## CTHT_0009550 HMG box domain-containing protein in Chaetomium thermophilum

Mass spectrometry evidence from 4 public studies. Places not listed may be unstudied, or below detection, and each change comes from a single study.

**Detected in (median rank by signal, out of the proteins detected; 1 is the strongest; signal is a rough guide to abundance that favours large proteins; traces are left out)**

  mycelium [#540 of 3700 (1 study)]
  cultured cells [#1000 of 5000 (1 study)]

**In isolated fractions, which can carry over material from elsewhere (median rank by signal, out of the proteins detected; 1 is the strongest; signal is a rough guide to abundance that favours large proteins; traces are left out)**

  cultured cells, high-molecular-weight SEC fractions [#380 of 3000 (1 study)]

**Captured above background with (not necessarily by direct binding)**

  SND3-TwinStrep/CCDC47-FLAG pull-down vs wild-type control pull-down, in anti-FLAG pull-downs from Chaetomium thermophilum membranes: 4.6× (n=4)
  SND3-TwinStrep/CCDC47-FLAG pull-down vs wild-type control pull-down, both in the ribosome-pellet fraction, in ribosome-pellet fraction of anti-FLAG pull-downs from Chaetomium thermophilum membranes: quantified only in SND3/CCDC47 pellet (n=4)